# Daphnia magna Signal sequence receptor subunit delta (APZ42_019847)

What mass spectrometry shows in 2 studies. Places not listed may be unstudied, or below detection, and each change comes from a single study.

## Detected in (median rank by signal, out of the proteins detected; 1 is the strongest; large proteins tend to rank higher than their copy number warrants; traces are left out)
* whole body | rank 200 of 4400 (1 study)
* gut | rank 260 of 5000 (1 study)
* whole organism | rank 200 of 2300 (1 study)